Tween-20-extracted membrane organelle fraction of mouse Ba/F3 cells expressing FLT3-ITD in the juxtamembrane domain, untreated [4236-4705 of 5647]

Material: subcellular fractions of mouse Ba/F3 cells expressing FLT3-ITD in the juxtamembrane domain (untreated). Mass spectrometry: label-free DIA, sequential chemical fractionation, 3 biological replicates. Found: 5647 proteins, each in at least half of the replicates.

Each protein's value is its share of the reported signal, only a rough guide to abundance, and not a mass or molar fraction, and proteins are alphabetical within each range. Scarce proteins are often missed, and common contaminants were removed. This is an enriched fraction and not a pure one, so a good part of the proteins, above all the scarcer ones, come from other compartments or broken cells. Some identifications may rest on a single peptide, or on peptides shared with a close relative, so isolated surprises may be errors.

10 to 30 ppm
- Aasdhppt	annotated in: cytoplasm and cytosol
- Aatf	annotated in: nucleus and nucleolus
- Abhd16a	annotated in: membrane
- Adam15	annotated in: endomembrane system and cell junction
- Adar	annotated in: cytoplasm and nucleus
- Adnp	annotated in: nucleus and chromosome
- Afg1l	annotated in: mitochondrion
- Agfg2
- Akt2	annotated in: cytoplasm and nucleus
- Aplf	annotated in: nucleus and chromosome
- Arfgef1	annotated in: cytoplasm and perinuclear region
- Arfgef2	annotated in: cytoplasm and membrane
- Arl5a
- Atf7ip	annotated in: nucleus
- Atrnl1	annotated in: cell membrane
- Bag1	annotated in: nucleus and cytoplasm
- Bloc1s2	annotated in: cytoplasm and cytoskeleton
- Bloc1s3	annotated in: cytoplasm
- Brd8	annotated in: nucleus
- Ccdc167	annotated in: membrane
- Ccdc6	annotated in: cytoplasm and cytoskeleton
- Ccdc97	annotated in: nucleus
- Ccnh	annotated in: nucleus
- Cdc40	annotated in: nucleus
- Cenpf
- Chmp1b1	annotated in: cytoplasm and cytosol
- Clasp2	annotated in: cytoplasm and cytoskeleton
- Cnnm2	annotated in: cell membrane
- Diaph3	annotated in: cytoplasm and nucleus
- Dimt1	annotated in: nucleus and nucleoplasm
- Dync1li2	annotated in: cytoplasm and cytoskeleton
- Eef1a2	annotated in: endoplasmic reticulum
- Etv3	annotated in: nucleus
- Exoc2	annotated in: midbody and midbody ring
- Faim	annotated in: cytoplasm
- Fnbp4
- Gga2	annotated in: Golgi and endosome membrane
- Glce	annotated in: Golgi
- Gmpr
- Gtpbp6
- Hip1r	annotated in: cytoplasm and perinuclear region
- Htt	annotated in: cytoplasm and nucleus
- Ikzf2	annotated in: nucleus
- Kdm2a	annotated in: nucleus and nucleoplasm
- Kdm4b	annotated in: nucleus
- Kdm4c	annotated in: nucleus
- Kdm6a	annotated in: nucleus
- Lancl2	annotated in: nucleus and cytoplasm
- Lrp10	annotated in: membrane and coated pit
- Lyrm9
- Lyz1	annotated in: secreted
- Mapk9	annotated in: cytoplasm and nucleus
- Mark2	annotated in: cell membrane and lateral cell membrane
- Mbd2	annotated in: nucleus and chromosome
- Med1	annotated in: nucleus
- Med30	annotated in: nucleus
- Mettl2	annotated in: cytoplasm
- Mgmt	annotated in: nucleus
- Mlf2	annotated in: cytoplasm and nucleus
- Mlh1	annotated in: nucleus and chromosome
- Morf4l2	annotated in: nucleus
- Mospd2	annotated in: endoplasmic reticulum
- Mtg2
- Myo5a
- Nde1	annotated in: cytoplasm and cytoskeleton
- Nipbl	annotated in: nucleus and chromosome
- Noc3l	annotated in: nucleus and nucleolus
- Orc5	annotated in: nucleus and chromosome
- Pik3ap1	annotated in: cytoplasm and cell membrane
- Pik3r1
- Pnpla2	annotated in: lipid droplet and cell membrane
- Pnpla8	annotated in: endoplasmic reticulum and mitochondrion
- Polr1b	annotated in: nucleus and nucleolus
- Ppil2	annotated in: nucleus
- Ppp1r18	annotated in: cytoplasm and cytoskeleton
- Ppp4r3b	annotated in: cytoplasm and cytoskeleton
- Prkd2	annotated in: cytoplasm and cell membrane
- Prpf18	annotated in: nucleus
- Ptp4a1	annotated in: cell membrane and early endosome
- Ptprs	annotated in: cell membrane and cell projection
- Pusl1
- Pxmp4	annotated in: peroxisome
- Racgap1	annotated in: nucleus and cytoplasm
- Rasgrp2	annotated in: cytoplasm and cytosol
- Rcor2	annotated in: nucleus
- Rnf125	annotated in: Golgi
- Rnf213	annotated in: cytoplasm and cytosol
- Rp1	annotated in: cytoplasm and cytoskeleton
- Rpusd3	annotated in: mitochondrion
- Rrp7a	annotated in: nucleus and nucleolus
- Sbf1	annotated in: cytoplasm and perinuclear region
- Sidt2	annotated in: lysosome and cell membrane
- Slc29a2	annotated in: apical cell membrane and basolateral cell membrane
- Sorbs1	annotated in: cell junction and adherens junction
- Ssna1	annotated in: nucleus and cytoplasm
- Stk38	annotated in: nucleus and cytoplasm
- Syf2	annotated in: nucleus
- Tapt1	annotated in: cytoplasm and cytoskeleton
- Tdrd3	annotated in: cytoplasm and nucleus
- Tmem192	annotated in: lysosome and late endosome
- Tmem63a	annotated in: lysosome and early endosome membrane
- Tsen15	annotated in: nucleus and nucleolus
- Ubr2	annotated in: nucleus and chromosome
- Utp4	annotated in: nucleus and nucleolus
- Vps18	annotated in: late endosome membrane and lysosome
- Wdr43	annotated in: nucleus and nucleolus
- Wdr92
- Zfand6	annotated in: cytoplasm
- Zhx2	annotated in: nucleus
- Znrf2	annotated in: endosome membrane and lysosome

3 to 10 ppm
- 2310022A10Rik
- 2410004B18Rik
- Abcb11	annotated in: apical cell membrane and recycling endosome membrane
- Abcd4	annotated in: endoplasmic reticulum and lysosome
- Adat2
- Ahnak
- Akap13	annotated in: cytoplasm and cytosol
- Alkbh3	annotated in: nucleus and cytoplasm
- Angel2
- Ankhd1
- Ankmy2	annotated in: cell projection and cilium
- Ankrd52
- Antxr2	annotated in: membrane
- Aph1a	annotated in: endoplasmic reticulum and Golgi
- Arap1	annotated in: cytoplasm and Golgi
- Arid4b	annotated in: nucleus
- Arl15
- Asah2	annotated in: cell membrane and membrane raft
- Atp13a3	annotated in: recycling endosome membrane and early endosome membrane
- Aurka	annotated in: cytoplasm and cytoskeleton
- Aven	annotated in: endomembrane system
- Avl9	annotated in: recycling endosome and membrane
- Bag4	annotated in: cytoplasm
- Bcas3	annotated in: nucleus and cytoplasm
- Bicd1	annotated in: Golgi
- Bloc1s4	annotated in: cytoplasm
- Bloc1s5
- Bod1l	annotated in: chromosome
- Borcs6	annotated in: lysosome
- Brd1	annotated in: nucleus and chromosome
- C2cd2l	annotated in: endoplasmic reticulum and cell membrane
- Calcoco1	annotated in: cytoplasm and nucleus
- Camlg	annotated in: endoplasmic reticulum
- Ccnb1	annotated in: cytoplasm and nucleus
- Ccnt1	annotated in: nucleus
- Cd164	annotated in: lysosome and endosome membrane
- Cd300lf	annotated in: cell membrane
- Cd69	annotated in: cell membrane
- Cdc45	annotated in: nucleus
- Cdca5	annotated in: nucleus and chromosome
- Cdkn2aipnl
- Cep170	annotated in: cytoplasm and cytoskeleton
- Cers4	annotated in: endoplasmic reticulum
- Cetn3	annotated in: cytoplasm and cytoskeleton
- Cftr	annotated in: apical cell membrane and early endosome membrane
- Champ1	annotated in: nucleus and chromosome
- Chek1	annotated in: nucleus and chromosome
- Chic2	annotated in: membrane and Golgi
- Chid1	annotated in: secreted and lysosome
- Chrna4	annotated in: synaptic cell membrane and cell membrane
- Chtf18	annotated in: nucleus
- Ciao3
- Cib1	annotated in: membrane and cell membrane
- Cmip	annotated in: nucleus and cytoplasm
- Cmss1
- Cnnm4	annotated in: cell membrane
- Cnot7	annotated in: nucleus and cytoplasm
- Commd1	annotated in: nucleus and cytoplasm
- Crlf2	annotated in: cell membrane and secreted
- Csnk1g1	annotated in: cytoplasm
- Ctdsp1	annotated in: nucleus
- Ctdspl2
- Ctu2	annotated in: cytoplasm
- Cuedc1
- Cul4a
- Cwc25	annotated in: nucleus
- Cyb5r4	annotated in: endoplasmic reticulum
- Cyp4f13
- Cystm1	annotated in: membrane
- D17h6s53e
- Dag1	annotated in: secreted and extracellular space
- Ddx49	annotated in: nucleus and nucleolus
- Ddx50	annotated in: nucleus and nucleolus
- Ddx58
- Dhdds	annotated in: endoplasmic reticulum
- Dhx29	annotated in: cytoplasm
- Dhx33	annotated in: nucleus and nucleolus
- Diexf
- Dmap1	annotated in: nucleus and cytoplasm
- Dnajb4	annotated in: cytoplasm and cell membrane
- Dnajc24	annotated in: cytoplasm and cytoskeleton
- Dnmt3a	annotated in: nucleus and chromosome
- Dtnbp1	annotated in: cytoplasm and cytoplasmic vesicle membrane
- E2f4	annotated in: nucleus
- Eef2k
- Eefsec	annotated in: cytoplasm and nucleus
- Ehmt2	annotated in: nucleus and chromosome
- Eif2ak2	annotated in: cytoplasm and nucleus
- Eif2ak3	annotated in: endoplasmic reticulum
- Eif2d	annotated in: cytoplasm
- Eif4enif1	annotated in: cytoplasm and nucleus
- Elmsan1
- Eml3	annotated in: cytoplasm and cytoskeleton
- Enpp5	annotated in: secreted and membrane
- Epn1	annotated in: cytoplasm and cell membrane
- Ercc1	annotated in: nucleus
- Espn	annotated in: cytoplasm and cytoskeleton
- Fahd1	annotated in: mitochondrion and cytoplasm
- Fahd2a	annotated in: mitochondrion
- Fam8a1
- Fam91a1	annotated in: Golgi and cytoplasmic vesicle
- Fam98c
- Fbln1	annotated in: secreted and extracellular space
- Fcgr1	annotated in: cell membrane
- Fcho1	annotated in: membrane and clathrin-coated pit
- Foxp1	annotated in: nucleus
- FRRS1	annotated in: membrane
- Fundc1	annotated in: mitochondrion
- Fxr2	annotated in: cytoplasm and cytoplasmic ribonucleoprotein granule
- Gabarap	annotated in: cytoplasmic vesicle and autophagosome membrane
- Gbp7	annotated in: cytoplasmic vesicle membrane
- Gemin5	annotated in: nucleus and nucleoplasm
- Gfi1b	annotated in: nucleus
- Gm49416
- Gng5	annotated in: cell membrane
- Gnpda2	annotated in: cytoplasm
- Gpalpp1
- Gpam	annotated in: mitochondrion
- Grcc10	annotated in: cytoplasm
- Gtf2a2	annotated in: nucleus
- Gtf3c5	annotated in: nucleus
- Haus3	annotated in: cytoplasm and cytoskeleton
- Haus6
- Hdac3	annotated in: nucleus and chromosome
- Hddc3
- Herpud2	annotated in: membrane
- Hlcs	annotated in: cytoplasm and mitochondrion
- Hmmr	annotated in: cell surface and cytoplasm
- Ift20	annotated in: Golgi and cytoplasm
- Ikbkb	annotated in: cytoplasm and nucleus
- Il16	annotated in: secreted and cytoplasm
- Imp4	annotated in: nucleus and nucleolus
- Ip6k1	annotated in: cytoplasm and nucleus
- Isy1	annotated in: nucleus
- Itgb1bp1	annotated in: nucleus and cytoplasm
- Itprid2	annotated in: cytoplasm
- Jmjd6	annotated in: nucleus and nucleoplasm
- Jmy	annotated in: nucleus and cytoplasmic vesicle
- Kat7	annotated in: nucleus and chromosome
- Khnyn
- Kif16b	annotated in: cytoplasm and cytoskeleton
- Kif23	annotated in: nucleus and cytoplasm
- Kif2c	annotated in: cytoplasm and cytoskeleton
- Klhl22	annotated in: cytoplasm and cytosol
- Knstrn	annotated in: nucleus and chromosome
- Krr1	annotated in: nucleus and nucleolus
- Ldb1	annotated in: nucleus
- Leo1	annotated in: nucleus
- Lgals8	annotated in: cytoplasmic vesicle and cytoplasm
- Lmtk2	annotated in: membrane
- Lrch1	annotated in: cytoplasm
- Lsm14b	annotated in: cytoplasm and cytoplasmic ribonucleoprotein granule
- Ltn1	annotated in: cytoplasm and cytosol
- Ly96	annotated in: secreted and extracellular space
- Mad2l1bp	annotated in: nucleus and nucleoplasm
- Map1lc3b	annotated in: cytoplasmic vesicle and autophagosome membrane
- Mapre2	annotated in: cytoplasm and cytoskeleton
- Mbnl3	annotated in: nucleus and cytoplasm
- Med11	annotated in: nucleus
- Med16	annotated in: nucleus
- Med20	annotated in: nucleus
- Med24	annotated in: nucleus
- Med8	annotated in: nucleus
- Med9	annotated in: nucleus
- Mef2d	annotated in: nucleus
- Mettl21A	annotated in: cytoplasm
- Micall1	annotated in: recycling endosome membrane and late endosome membrane
- Micall2	annotated in: cell membrane and cell junction
- Mif4gd	annotated in: cytoplasm and nucleus
- Mis12	annotated in: chromosome and centromere
- Mon1b
- Mphosph6	annotated in: nucleus and nucleolus
- Mpzl1	annotated in: membrane
- Mroh1	annotated in: lysosome
- Msrb2	annotated in: mitochondrion
- Mt2
- Mterf2	annotated in: mitochondrion
- Mtg1	annotated in: mitochondrion
- Mtmr12	annotated in: cytoplasm and sarcoplasmic reticulum
- Naa20	annotated in: cytoplasm and nucleus
- Nab2	annotated in: nucleus
- Nck2	annotated in: cytoplasm and endoplasmic reticulum
- Ndfip1	annotated in: endosome membrane and Golgi
- Ndufaf6	annotated in: mitochondrion
- Nedd4l	annotated in: cytoplasm and Golgi
- Nelfcd	annotated in: nucleus
- Nemp1	annotated in: nucleus
- Nfatc2	annotated in: cytoplasm and nucleus
- Nfil3	annotated in: nucleus
- Nkiras2	annotated in: cytoplasm
- Nmi	annotated in: cytoplasm and nucleus
- Noc4l	annotated in: nucleus and nucleolus
- Nr2c1	annotated in: nucleus and pml body
- Nr3c1	annotated in: cytoplasm and nucleus
- Nsa2	annotated in: nucleus and nucleolus
- Nsmce1	annotated in: nucleus and chromosome
- Nufip2	annotated in: nucleus and cytoplasm
- Nxpe5
- Ogfod2
- Ormdl2	annotated in: endoplasmic reticulum
- Osbpl1a	annotated in: late endosome
- P2rx1	annotated in: cell membrane
- Pabpc6
- Pam	annotated in: cytoplasmic vesicle and secretory vesicle membrane
- Parp3	annotated in: nucleus and chromosome
- Paxbp1	annotated in: nucleus
- Pcif1	annotated in: nucleus
- Pcm1	annotated in: cytoplasm and cytoskeleton
- Pdcd1	annotated in: cell membrane
- Pdlim2	annotated in: cytoplasm and cytoskeleton
- Pdrg1	annotated in: cytoplasm
- Pex3	annotated in: peroxisome
- Phf3
- Phkb	annotated in: cell membrane
- Pigx	annotated in: endoplasmic reticulum
- Pip4k2b	annotated in: endoplasmic reticulum and cell membrane
- Pip4k2c	annotated in: endoplasmic reticulum and cytoplasm
- Pip4p1	annotated in: late endosome membrane and lysosome
- Pitpnm1	annotated in: cytoplasm and Golgi
- Pkmyt1	annotated in: endoplasmic reticulum and Golgi
- Plekho2
- Pnpla6	annotated in: endoplasmic reticulum
- Pole	annotated in: nucleus
- Pole4	annotated in: nucleus
- Pop4	annotated in: nucleus and nucleolus
- Pou2f1	annotated in: nucleus
- Ppfia1
- Ppfibp1	annotated in: cytoplasm and cell cortex
- Ppip5k2	annotated in: cytoplasm and cytosol
- Ppp1r11
- Ppp1r13l	annotated in: cytoplasm and nucleus
- Ppp3cb	annotated in: cytoplasm
- Prkci	annotated in: cytoplasm and membrane
- Prkrip1	annotated in: nucleus and nucleolus
- Prss57	annotated in: cytoplasmic granule lumen and secreted
- Ptcd1	annotated in: mitochondrion
- Pter	annotated in: cytoplasm and cytosol
- Ptp4a2	annotated in: cell membrane and early endosome
- Rab11fip1	annotated in: recycling endosome and cytoplasmic vesicle
- Rab2b	annotated in: cell membrane and endoplasmic reticulum
- Rabgef1	annotated in: cytoplasm and early endosome
- Rapgef6
- Rassf1	annotated in: cytoplasm and cytoskeleton
- Rbm47	annotated in: nucleus and cytoplasm
- Rbm4b	annotated in: nucleus and nucleolus
- Rdh10	annotated in: microsome membrane and endoplasmic reticulum
- Relt	annotated in: cell membrane and cytoplasm
- Retreg2	annotated in: endoplasmic reticulum
- Retsat	annotated in: endoplasmic reticulum
- Rfxap	annotated in: nucleus
- Rgl1
- Rhbdf2	annotated in: endoplasmic reticulum
- Rint1	annotated in: cytoplasm and endoplasmic reticulum
- Rnasel	annotated in: cytoplasm and mitochondrion
- Rnf31	annotated in: cytoplasm
- Rpp38	annotated in: nucleus and nucleolus
- Rps7	annotated in: cytoplasm and cytoskeleton
- Rptor	annotated in: cytoplasm and lysosome
- Rrp9	annotated in: nucleus and nucleolus
- Rsrc1	annotated in: nucleus and cytoplasm
- Rsrc2
- RtcA	annotated in: nucleus and nucleoplasm
- Rufy2	annotated in: nucleus
- Rxrb	annotated in: nucleus and cytoplasm
- Sapcd2	annotated in: cytoplasm and nucleus
- Scaf4	annotated in: nucleus
- Scai	annotated in: membrane and nucleus
- Sde2	annotated in: nucleus and cytoplasm
- Serinc1	annotated in: endoplasmic reticulum
- Sfr1	annotated in: nucleus
- Sfswap	annotated in: nucleus
- Sh3bp1	annotated in: cell projection and cell junction
- Sh3kbp1	annotated in: cytoplasm and cytoskeleton
- Shoc2	annotated in: cytoplasm and nucleus
- Slc19a2	annotated in: cell membrane
- Slc38a1	annotated in: cell membrane
- Slc7a6os	annotated in: cytoplasm and nucleus
- Slfn9	annotated in: cytoplasm
- Slu7	annotated in: nucleus and cytoplasm
- Smarcd2	annotated in: nucleus
- Smyd2	annotated in: cytoplasm and cytosol
- Smyd3	annotated in: cytoplasm and nucleus
- Snip1	annotated in: nucleus
- Snx25	annotated in: endosome membrane
- Sp1	annotated in: nucleus and cytoplasm
- Spag5	annotated in: cytoplasm and cytoskeleton
- Spata5
- Spc25	annotated in: nucleus and chromosome
- Spint2	annotated in: cell membrane and cytoplasm
- Spty2d1	annotated in: nucleus and nucleolus
- Srbd1
- Srfbp1	annotated in: cytoplasm and perinuclear region
- Srgap2	annotated in: cell membrane and cell projection
- St3gal1	annotated in: Golgi and secreted
- St6galnac4	annotated in: Golgi
- Stard3nl	annotated in: late endosome membrane
- Stom	annotated in: cell membrane and cytoplasm
- Suco	annotated in: rough endoplasmic reticulum membrane
- Sugp1	annotated in: nucleus
- Supt7l	annotated in: nucleus
- Synj1	annotated in: cytoplasm and perinuclear region
- Szrd1
- Taf6l	annotated in: nucleus
- Tango2	annotated in: cytoplasm and mitochondrion
- Taok3	annotated in: cytoplasm and cell membrane
- Tbc1d10b	annotated in: cytoplasm
- Tbc1d17	annotated in: cytoplasmic vesicle and autophagosome
- Tbl1xr1	annotated in: nucleus
- Tex30
- Tkfc
- Tm4sf4	annotated in: membrane
- Tmem131	annotated in: membrane
- Tmem154	annotated in: membrane
- Tmem175	annotated in: endosome membrane and lysosome
- Tmem237	annotated in: membrane and cell projection
- Tmem259	annotated in: endoplasmic reticulum
- Tmub1	annotated in: membrane and postsynaptic cell membrane
- Tnfrsf9	annotated in: cell membrane
- Togaram1	annotated in: cell projection and cilium
- Trappc6b	annotated in: Golgi and endoplasmic reticulum
- Trim59	annotated in: endoplasmic reticulum
- Trit1	annotated in: mitochondrion and cytoplasm
- Trove2
- Trpm7	annotated in: cell membrane and cytoplasmic vesicle membrane
- Tsen2	annotated in: nucleus and nucleolus
- Tubgcp2	annotated in: cytoplasm and cytoskeleton
- Tut4	annotated in: nucleus and cytoplasm
- Twistnb
- Txnrd3	annotated in: cytoplasm and nucleus
- Ubac1	annotated in: cytoplasm
- Ubash3b	annotated in: cytoplasm and nucleus
- Ubn1	annotated in: nucleus and nucleoplasm
- Ubxn6	annotated in: cytoplasm and cytosol
- Uckl1	annotated in: cytoplasm and nucleus
- Uhrf1bp1l
- Uimc1	annotated in: nucleus
- Urb1	annotated in: nucleus and nucleolus
- Urm1	annotated in: cytoplasm
- Usp28	annotated in: nucleus and nucleoplasm
- Usp36	annotated in: nucleus and nucleolus
- Usp8	annotated in: cytoplasm and nucleus
- Utp14a	annotated in: nucleus and nucleolus
- Utp15	annotated in: nucleus and nucleolus
- Uvrag	annotated in: late endosome and lysosome
- Vps13d
- Vps16	annotated in: late endosome membrane and lysosome
- Vps33a	annotated in: cytoplasmic vesicle and late endosome membrane
- Vps37b	annotated in: late endosome membrane
- Vps4a	annotated in: late endosome membrane and midbody
- Vps51	annotated in: Golgi and recycling endosome
- Vps53	annotated in: Golgi and endosome membrane
- Vrk3	annotated in: nucleus and cytoplasm
- Wac	annotated in: nucleus
- Wdfy2	annotated in: endosome and early endosome
- Wrnip1	annotated in: nucleus and cytoplasm
- Xrn1	annotated in: cytoplasm
- Zcchc10
- Zeb1	annotated in: nucleus
- Zfp512b
- Zwint	annotated in: nucleus and chromosome